**PDV2 (Plastid division protein PDV2) in Arabidopsis thaliana**

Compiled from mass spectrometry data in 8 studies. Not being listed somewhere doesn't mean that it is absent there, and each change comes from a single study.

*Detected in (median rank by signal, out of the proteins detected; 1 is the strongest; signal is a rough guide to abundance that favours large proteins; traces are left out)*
• whole plant | rank 3000 of 10000 (1 study)
• seed | rank 2700 of 7800 (1 study)
• seedling | rank 4600 of 6800 (1 study)

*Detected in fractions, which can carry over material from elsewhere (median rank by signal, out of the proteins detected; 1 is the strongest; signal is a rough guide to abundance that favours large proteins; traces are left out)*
• seed, polysomes | rank 870 of 5300 (1 study)

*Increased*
• seeds of Arabidopsis thaliana accession Cvi-0 vs seeds of Arabidopsis thaliana accession Col-0; Cvi-0 vs Col-0, imbibed seeds, polysomal fraction: 2× (n=3)
• Arabidopsis thaliana cell suspension cultures; light-grown vs dark-grown: 1.6× (n=4)

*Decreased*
• seedlings of Arabidopsis thaliana Col-0; 150 mM NaCl for 2 days vs untreated, in Col-0: 2.9× (n=3)

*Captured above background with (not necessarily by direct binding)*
• anti-GFP pull-downs from leaves of adult Arabidopsis thaliana plants inoculated with Pseudomonas syringae pv. tomato DC3000 hrcC-; YFP-RH3 pull-down vs untransformed control, Pst DC3000 hrcC- inoculated: quantified only in RH3 hrcC- (n=3)
• anti-GFP pull-downs from leaves of adult Arabidopsis thaliana plants inoculated with Pseudomonas syringae pv. tomato DC3000 (HopZ1a); YFP-RH3 pull-down vs untransformed control, Pst DC3000 (HopZ1a) inoculated: quantified only in RH3 HopZ1a (n=3)

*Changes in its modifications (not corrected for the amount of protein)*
• S33 phosphorylation (Q9XII1): Arabidopsis thaliana suspension cell cultures; phosphate vs phosphate-starved: 2.3× lower (n=4)
• S50 phosphorylation (Q9XII1): Arabidopsis thaliana suspension cell cultures; phosphate vs phosphate-starved: 6.5× lower (n=4)